H2BC20, Histone H2B, Sus scrofa

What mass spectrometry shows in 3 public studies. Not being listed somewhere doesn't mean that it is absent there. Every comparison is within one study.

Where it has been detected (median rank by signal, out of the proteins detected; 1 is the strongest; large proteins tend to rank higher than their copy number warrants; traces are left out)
  small intestine submucosa	#310 of 1300 (1 study)
  vocal fold	#470 of 1600 (1 study)
  heart	#730 of 1400 (1 study)

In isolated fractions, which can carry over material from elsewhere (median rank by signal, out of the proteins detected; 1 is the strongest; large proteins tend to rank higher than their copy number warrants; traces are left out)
  wound fluid, peptide fraction	#7 of 24 (1 study)